# VIT_16s0098g00830 (NAC-A/B domain-containing protein) in Vitis vinifera [E0CVD7]

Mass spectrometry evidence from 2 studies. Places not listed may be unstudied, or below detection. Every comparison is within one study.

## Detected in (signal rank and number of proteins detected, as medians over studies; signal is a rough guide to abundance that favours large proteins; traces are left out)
berry mesocarp — rank 580 of 1400 (1 study)
leaf petiole — rank 1000 of 3900 (1 study)
leaf — rank 1000 of 2900 (1 study)
leaf petiole (Vitis vinifera with Grapevine red blotch virus) — rank 1200 of 4000 (1 study)
leaf (Vitis vinifera with Grapevine red blotch virus) — rank 1100 of 3000 (1 study)
young leaf (Vitis vinifera with Grapevine red blotch virus) — rank 1000 of 2400 (1 study)
young leaf — rank 1100 of 2400 (1 study)

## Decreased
veraison vs pre-veraison, in berry mesocarp of Niagara Rosada grapevine: 1.8-fold (n=3)
post-veraison vs pre-veraison, in berry mesocarp of Niagara Rosada grapevine: 2.9-fold (n=3)
post-veraison vs veraison, in berry mesocarp of Niagara Rosada grapevine: 1.6-fold (n=3)